## Protein content of Synechocystis sp. PCC 6803 cells in light and dark, with and without lincomycin (rows 1–356 of 2140)

Cultures of the unicellular cyanobacterium Synechocystis sp. PCC 6803 (glucose-tolerant substrain) were kept for 24 hours in light or in darkness, either untreated or with lincomycin. Lincomycin binds the bacterial ribosome and stops new protein synthesis, so changes in protein levels during treatment reflect degradation. This page pools all of these cultures to show which proteins the whole cells contain.

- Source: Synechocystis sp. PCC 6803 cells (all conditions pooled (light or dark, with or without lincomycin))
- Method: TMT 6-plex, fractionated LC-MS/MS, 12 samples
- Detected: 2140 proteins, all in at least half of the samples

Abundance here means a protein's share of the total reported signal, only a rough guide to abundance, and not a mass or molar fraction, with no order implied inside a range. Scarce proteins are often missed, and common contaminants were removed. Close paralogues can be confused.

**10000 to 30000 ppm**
- cbbL – Ribulose bisphosphate carboxylase large chain [P54205]

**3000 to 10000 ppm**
- apcA – Allophycocyanin alpha chain [Q01951]
- apcB – Allophycocyanin beta chain [Q01952]
- apcE – Phycobiliprotein ApcE [Q55544]
- atpA – ATP synthase subunit alpha [P27179]
- atpD – ATP synthase subunit beta [P26527]
- carB – Carbamoyl phosphate synthase large chain [Q55756]
- ccmM – Carboxysome assembly protein CcmM [P72758]
- cmpA – Bicarbonate-binding protein CmpA [Q55460]
- cpcA – C-phycocyanin alpha subunit [Q54715]
- cpcB – C-phycocyanin beta subunit [Q54714]
- cpcC1 – Phycobilisome 32.1 kDa linker polypeptide, phycocyanin-associated, rod 1 [P73203]
- cpcC2 – Phycobilisome 32.1 kDa linker polypeptide, phycocyanin-associated, rod 2 [P73204]
- dnaK2 – Chaperone protein DnaK2 [P22358]
- fusA – Elongation factor G 1 [P28371]
- gap2 – Glyceraldehyde-3-phosphate dehydrogenase 2 [P80505]
- glnA – Glutamine synthetase [P77961]
- groEL1 – Chaperonin GroEL 1 [Q05972]
- groEL2 – Chaperonin GroEL 2 [P22034]
- infB – Translation initiation factor IF-2 [P72689]
- petH – Ferredoxin--NADP reductase [Q55318]
- pnp – Polyribonucleotide nucleotidyltransferase [P72659]
- psaA – Photosystem I P700 chlorophyll a apoprotein A1 [P29254]
- rpoB – DNA-directed RNA polymerase subunit beta [P77965]
- rpoC2 – DNA-directed RNA polymerase subunit beta' [P73334]
- slr1513 – Membrane-associated protein slr1513 [P73954]
- slr1855 – Slr1855 protein
- slr1963 – Orange carotenoid-binding protein [P74102]
- slr2094 – D-fructose 1,6-bisphosphatase class 2/sedoheptulose 1,7-bisphosphatase [P73922]
- tuf – Elongation factor Tu [P74227]

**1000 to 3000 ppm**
- acnB – Aconitate hydratase B [P74582]
- acsA – Acetyl-coenzyme A synthetase [Q55404]
- alaS – Alanine--tRNA ligase [P74423]
- apcD – Allophycocyanin subunit alpha-B [P72870]
- apcF – Allophycocyanin subunit beta-18 [P74551]
- argG – Argininosuccinate synthase [P77973]
- argH – Argininosuccinate lyase [P73257]
- argJ – Arginine biosynthesis bifunctional protein ArgJ [P74122]
- argZ – Bifunctional arginine dihydrolase/ornithine cyclodeaminase ArgZ [P74535]
- aroC – Chorismate synthase [P23353]
- aspS – Aspartate--tRNA(Asp/Asn) ligase [P73851]
- cbbS – Ribulose bisphosphate carboxylase small subunit [P54206]
- ccmK2 – Carboxysome shell protein CcmK2 [P72761]
- chlP – Geranylgeranyl diphosphate reductase [Q55087]
- clpB2 – Chaperone protein ClpB 2 [P74361]
- cmpC – Bicarbonate transport ATP-binding protein CmpC [Q55462]
- cpcG – Phycobilisome rod-core linker polypeptide CpcG [P73093]
- cpcL – Photosystem I-associated linker protein CpcL [P74625]
- cphA – Cyanophycin synthetase [P73833]
- dapL – LL-diaminopimelate aminotransferase [Q55828]
- dfa1 – Diflavin flavoprotein A 1 [Q55393]
- dnaK1 – Chaperone protein dnaK1 [Q55154]
- dnaK3 – Chaperone protein dnaK3 [P73098]
- efp – Elongation factor P [Q55119]
- eno – Enolase [P77972]
- fbaA – Fructose-bisphosphate aldolase class 2 [Q55664]
- frr – Ribosome-recycling factor [P74456]
- ftsH2 – ATP-dependent zinc metalloprotease FtsH 2 [Q55700]
- ftsH3 – ATP-dependent zinc metalloprotease FtsH 3 [P72991]
- ftsH4 – ATP-dependent zinc metalloprotease FtsH 4 [P73437]
- fusB – Elongation factor G 2 [P74228]
- futA1 – Iron uptake protein A1 [P72827]
- gatB – Aspartyl/glutamyl-tRNA(Asn/Gln) amidotransferase subunit B [P74215]
- gdhA – NADP-specific glutamate dehydrogenase [P54386]
- glgA1 – Glycogen synthase 1 [P74521]
- glgB – 1,4-alpha-glucan branching enzyme GlgB [P52981]
- glgC – Glucose-1-phosphate adenylyltransferase [P52415]
- glgP – Glycogen phosphorylase [P73511]
- glmS – Glutamine--fructose-6-phosphate aminotransferase [isomerizing] [P72720]
- glnB – Nitrogen regulatory protein P-II [Q55247]
- gltB – Ferredoxin-dependent glutamate synthase 1 [P55037]
- gltS – Ferredoxin-dependent glutamate synthase 2 [P55038]
- glyS – Glycine--tRNA ligase beta subunit [Q55690]
- gnd – 6-phosphogluconate dehydrogenase, decarboxylating [P52208]
- groES – Co-chaperonin GroES [Q05971]
- grpE – Protein GrpE [Q59978]
- gyrA – DNA gyrase subunit A [Q55738]
- gyrB – DNA gyrase subunit B [P77966]
- hup – DNA-binding protein HU [P73418]
- icd – Isocitrate dehydrogenase [NADP] [P80046]
- ileS – Isoleucine--tRNA ligase [P73505]
- ilvC – Ketol-acid reductoisomerase (NADP(+)) [P29107]
- ilvD – Dihydroxy-acid dehydratase [P74689]
- kaiC3 – Circadian clock protein KaiC3 [P74503]
- katG – Catalase-peroxidase [P73911]
- leuS – Leucine--tRNA ligase [P73274]
- lexA – Transcription regulator LexA [P73722]
- lpdA – Dihydrolipoyl dehydrogenase [P72740]
- metH – Methionine synthase [Q55786]
- ndhH – NAD(P)H-quinone oxidoreductase subunit H [P27724]
- ndhI – NAD(P)H-quinone oxidoreductase subunit I [P26525]
- ndhK1 – NAD(P)H-quinone oxidoreductase subunit K 1 [P19050]
- ndhM – NAD(P)H-quinone oxidoreductase subunit M [P74338]
- nifJ – Putative pyruvate-flavodoxin oxidoreductase [P52965]
- nrtA – Nitrate/nitrite binding protein NrtA [P73452]
- pepA – Probable cytosol aminopeptidase [P73971]
- petE – Plastocyanin [P21697]
- petF – Ferredoxin-1 [P27320]
- pgi – Glucose-6-phosphate isomerase [P52983]
- pgk – Phosphoglycerate kinase [P74421]
- pheT – Phenylalanine--tRNA ligase beta subunit [P74296]
- por – Light-dependent protochlorophyllide reductase [Q59987]
- ppc – Phosphoenolpyruvate carboxylase [P74299]
- ppk – Polyphosphate kinase [Q55898]
- ppsA – Phosphoenolpyruvate synthase [Q55905]
- prfA – Peptide chain release factor 1 [P74707]
- prk – Phosphoribulokinase [P37101]
- proS – Proline--tRNA ligase [P73942]
- psaB – Photosystem I P700 chlorophyll a apoprotein A2 [P29255]
- psaC – Photosystem I iron-sulfur center [P32422]
- psaD – Photosystem I reaction center subunit II [P19569]
- psaF – Photosystem I reaction center subunit III [P29256]
- psbB – Photosystem II CP47 reaction center protein [P05429]
- psbC – Photosystem II CP43 reaction center protein [P09193]
- psbO – Photosystem II extrinsic protein O [P10549]
- purA – Adenylosuccinate synthetase [P73290]
- purH – Bifunctional purine biosynthesis protein PurH [P74741]
- pyk2 – Pyruvate kinase 2 [P73534]
- rne – Ribonuclease E [P72656]
- rplA – Large ribosomal subunit protein uL1 [P36236]
- rplB – Large ribosomal subunit protein uL2 [P73317]
- rplC – Large ribosomal subunit protein uL3 [P73320]
- rplD – Large ribosomal subunit protein uL4 [P73319]
- rplE – Large ribosomal subunit protein uL5 [P73308]
- rplF – Large ribosomal subunit protein uL6 [P73306]
- rplI – Large ribosomal subunit protein bL9 [P42352]
- rplJ – Large ribosomal subunit protein uL10 [P23350]
- rplL – Large ribosomal subunit protein bL12 [P23349]
- rplO – Large ribosomal subunit protein uL15 [P73303]
- rplT – Large ribosomal subunit protein bL20 [P48957]
- rplX – Large ribosomal subunit protein uL24 [P73309]
- rpmB – Large ribosomal subunit protein bL28 [P72851]
- rpoA – DNA-directed RNA polymerase subunit alpha [P73297]
- rpoC1 – DNA-directed RNA polymerase subunit gamma [P74177]
- rps1A – Small ribosomal subunit protein bS1A [P73530]
- rps1b – Small ribosomal subunit protein bS1B [P74142]
- rpsB – Small ribosomal subunit protein uS2 [P74071]
- rpsC – Small ribosomal subunit protein uS3 [P73314]
- rpsD – Small ribosomal subunit protein uS4 [P48939]
- rpsE – Small ribosomal subunit protein uS5 [P73304]
- rpsI – Small ribosomal subunit protein uS9 [P73293]
- rpsJ – Small ribosomal subunit protein uS10 [P74226]
- rpsL – Small ribosomal subunit protein uS12 [P74230]
- rpsM – Small ribosomal subunit protein uS13 [P73299]
- rpsP – Small ribosomal subunit protein bS16 [P74410]
- sat – Sulfate adenylyltransferase [P74241]
- secA – Protein translocase subunit SecA [Q55709]
- serA – D-3-phosphoglycerate dehydrogenase [P73821]
- sir – Sulfite reductase [ferredoxin] [P72854]
- sll0020
- sll0041 – Putative methyl-accepting chemotaxis protein sll0041 [Q55445]
- sll0103 – Uncharacterized protein sll0103 [Q55874]
- sll0163 – Uncharacterized WD repeat-containing protein sll0163 [Q55563]
- sll0180 – Sll0180 protein
- sll0359 – Sll0359 protein
- sll0408 – Putative thylakoid lumen peptidyl-prolyl cis-trans isomerase sll0408 [Q55118]
- sll0422 – Isoaspartyl peptidase/L-asparaginase [P74383]
- sll0430
- sll0446 – Sll0446 protein
- sll0518 – Sll0518 protein
- sll0529 – Sll0529 protein
- sll0576 – HrEpiB
- sll0672 – Cation-transporting ATPase E1-E2 ATPase
- sll0726
- sll0735 – Sll0735 protein
- sll1021 – Flotillin family inner membrane protein sll1021 [P72929]
- sll1027
- sll1053 – Sll1053 protein
- sll1070
- sll1143
- sll1181
- sll1212
- sll1213
- sll1221
- sll1294
- sll1343
- sll1528 – Sll1528 protein
- sll1536
- sll1559 – Soluble hydrogenase 42 kD subunit
- sll1561
- sll1583
- sll1621 – Peroxiredoxin sll1621 [P73728]
- sll1641
- sll1694
- sll1734 – Sll1734 protein
- sll1775 – Sll1775 protein
- sll1785 – Sll1785 protein
- sll1951 – S-layer protein [P73817]
- slr0063
- slr0161
- slr0322 – histidine kinase
- slr0374 – Uncharacterized AAA domain-containing protein ycf46
- slr0447
- slr0453 – Probable phosphoketolase [P74690]
- slr0657
- slr0659
- slr0743
- slr0848 – Slr0848 protein
- slr0898
- slr0907 – Slr0907 protein
- slr0962 – Slr0962 protein
- slr1020
- slr1044
- slr1103 – Slr1103 protein
- slr1128 – Uncharacterized protein slr1128 [P72655]
- slr1198 – Rehydrin
- slr1233
- slr1247
- slr1274
- slr1301 – Slr1301 protein
- slr1367
- slr1617 – Slr1617 protein
- slr1722
- slr1751
- slr1768 – Slr1768 protein
- slr1852 – Slr1852 protein
- slr1908 – Slr1908 protein
- slr6012 – Slr6012 protein
- tal – Transaldolase [P72797]
- thrS – Threonine--tRNA ligase [Q55806]
- tig – Trigger factor [Q55511]
- topA – DNA topoisomerase 1 [P73810]
- trpE – Anthranilate synthase component 1 [P20170]
- trxA – Thioredoxin [P52231]
- tsf – Elongation factor Ts [P74070]
- valS – Valine--tRNA ligase [Q55522]
- yidC – Membrane protein insertase YidC [P74155]
- zam – Acetazolamide conferring resistance protein zam [Q46363]
- zwf – Glucose-6-phosphate 1-dehydrogenase [P73411]

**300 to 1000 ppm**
- apcC – Phycobilisome 7.8 kDa linker polypeptide, allophycocyanin-associated, core [Q01950]
- argD – Acetylornithine aminotransferase [P73133]
- argS – Arginine--tRNA ligase [Q55486]
- asd – Aspartate-semialdehyde dehydrogenase [Q55512]
- asnS – Asparagine--tRNA ligase [P52276]
- aspC – Aspartate aminotransferase [Q55128]
- bipA – Large ribosomal subunit assembly factor BipA [P72749]
- ccmK4 – Carboxysome shell protein CcmK4 [P73407]
- clpB1 – Chaperone protein ClpB 1 [P74459]
- cmpD – Bicarbonate transport ATP-binding protein CmpD [Q55463]
- crhR – RNA helicase CrhR [Q55804]
- crtQ – Zeta-carotene desaturase [P74306]
- cysK – Cysteine synthase [P73410]
- cysS – Cysteine--tRNA ligase [P74330]
- dapB – 4-hydroxy-tetrahydrodipicolinate reductase [P72642]
- dfa3 – Putative diflavin flavoprotein A 3 [P74373]
- fabI – Enoyl-[acyl-carrier-protein] reductase [NADH] FabI [P73016]
- ffh – Signal recognition particle protein [P74214]
- ftsZ – Cell division protein FtsZ [P73456]
- gatA – Glutamyl-tRNA(Gln) amidotransferase subunit A [P73558]
- glgA2 – Probable glycogen synthase 2 [P72623]
- glmU – Bifunctional protein GlmU [Q55504]
- gltX – Glutamate--tRNA ligase [Q55778]
- glyA – Serine hydroxymethyltransferase [P77962]
- gpmI – 2,3-bisphosphoglycerate-independent phosphoglycerate mutase [P74507]
- guaA – GMP synthase [glutamine-hydrolyzing] [P49057]
- hemA – Glutamyl-tRNA reductase [P28463]
- hemC – Porphobilinogen deaminase [P73660]
- hisD – Histidinol dehydrogenase [P73058]
- hpf – Ribosome hibernation promotion factor [P74518]
- infC – Translation initiation factor IF-3 [P72874]
- ispH – 4-hydroxy-3-methylbut-2-enyl diphosphate reductase [Q55643]
- kaiC1 – Circadian clock oscillator protein KaiC 1 [P74646]
- leuA – 2-isopropylmalate synthase [P48576]
- leuC – 3-isopropylmalate dehydratase large subunit [P54384]
- ligA – DNA ligase [P72588]
- lpxA – Acyl-[acyl-carrier-protein]--UDP-N-acetylglucosamine O-acyltransferase [Q55746]
- metK – S-adenosylmethionine synthase [P72871]
- mfd – Transcription-repair-coupling factor [Q55750]
- mrp – Iron-sulfur cluster carrier protein [P53383]
- nusG – Transcription termination/antitermination protein NusG [P36265]
- opcA – Putative OxPP cycle protein OpcA [P73720]
- petC2 – Cytochrome b6-f complex iron-sulfur subunit 2 [P26290]
- phaA – Acetyl-CoA acetyltransferase [P73825]
- phaB – Acetoacetyl-CoA reductase [P73826]
- polA – DNA polymerase I [Q55971]
- purB – Adenylosuccinate lyase [P74384]
- purD – Phosphoribosylamine--glycine ligase [P74232]
- purL – Phosphoribosylformylglycinamidine synthase subunit PurL [P72644]
- raf1 – RuBisCO accumulation factor 1 [Q55875]
- rbcR – Probable RuBisCO transcriptional regulator [P73123]
- recA – Protein RecA [P74737]
- rplK – Large ribosomal subunit protein uL11 [P36237]
- rplN – Large ribosomal subunit protein uL14 [P73310]
- rplV – Large ribosomal subunit protein uL22 [P73315]
- rpmA – Large ribosomal subunit protein bL27 [P74267]
- rpsH – Small ribosomal subunit protein uS8 [P73307]
- rpsK – Small ribosomal subunit protein uS11 [P73298]
- rpsN – Small ribosomal subunit protein uS14 [P48944]
- rpsQ – Small ribosomal subunit protein uS17 [P73311]
- secD – Protein translocase subunit SecD [Q55610]
- serS – Serine--tRNA ligase [P73201]
- sll0051 – Sll0051 protein
- sll0185 – Sll0185 protein
- sll0224 – Sll0224 protein
- sll0227 – Probable peptidyl-prolyl cis-trans isomerase sll0227 [P72704]
- sll0395 – phosphoglycerate mutase (2,3-diphosphoglycerate-dependent)
- sll0680
- sll0712
- sll0822 – Sll0822 protein
- sll0830 – Elongation factor G-like protein [Q55421]
- sll0923
- sll1130 – Sll1130 protein
- sll1180
- sll1290 – Uncharacterized ribonuclease sll1290 [P73177]
- sll1358 – Sll1358 protein
- sll1484
- sll1594
- sll1625
- sll1682 – Alanine dehydrogenase
- sll1721
- sll1762 – Sll1762 protein
- sll1771 – Sll1771 protein
- sll1784 – Sll1784 protein
- sll1837 – Sll1837 protein
- sll1981
- sll8049 – Type I site-specific deoxyribonuclease chain R
- slr0001 – Slr0001 protein
- slr0006 – L-threonylcarbamoyladenylate synthase
- slr0237
- slr0244 – Slr0244 protein
- slr0442 – Slr0442 protein
- slr0476 – Slr0476 protein
- slr0483 – Slr0483 protein
- slr0534
- slr0552 – Slr0552 protein
- slr0645 – Slr0645 protein
- slr0721
- slr0782 – L-amino acid dehydrogenase [Q55629]
- slr0876 – Slr0876 protein
- slr0909 – Slr0909 protein
- slr0947 – Probable transcriptional regulator ycf27
- slr0955 – Uncharacterized tRNA/rRNA methyltransferase slr0955 [P74328]
- slr1102 – Slr1102 protein
- slr1106
- slr1208 – Short-chain alcohol dehydrogenase family
- slr1239
- slr1251 – Peptidyl-prolyl cis-trans isomerase slr1251 [P73789]
- slr1299 – UDP-glucose 6-dehydrogenase
- slr1322 – Metalloprotease slr1322 [P74002]
- slr1334 – Slr1334 protein
- slr1363 – Slr1363 protein
- slr1409 – WD repeat-containing protein slr1409 [P73594]
- slr1410 – Uncharacterized WD repeat-containing protein slr1410 [P73595]
- slr1506 – Slr1506 protein
- slr1794 – Slr1794 protein
- slr1847 – Nucleoid-associated protein slr1847 [P73057]
- slr2004 – Slr2004 protein
- slr2072
- sodB – Superoxide dismutase [Fe] [P77968]
- speA2 – Biosynthetic arginine decarboxylase 2 [P72587]
- spkB – Serine/threonine-protein kinase B [P74297]
- ssb – Single-stranded DNA-binding protein 1 [Q55499]
- thiC – Phosphomethylpyrimidine synthase [Q55894]
- ureC – Urease subunit alpha [P73061]
- ycf39 – Photosystem II assembly factor Ycf39 [P74429]
- ycf48 – Photosystem II assembly lipoprotein Ycf48 [P73069]

Many of the most abundant proteins are photosynthetic and carbon-fixing machinery: the RuBisCO large chain, phycobilisome antenna proteins (ApcE, phycocyanin and allophycocyanin subunits and their linkers), carboxysome proteins CcmM and CcmK2, and the bicarbonate-binding protein CmpA. Translation factors, chaperones (DnaK2, GroEL1 and GroEL2) and the orange carotenoid protein are also prominent. Values are shares of the total protein signal, not absolute amounts. Half of the pooled cultures had protein synthesis blocked, so the ranking is not identical to that of normally growing cells.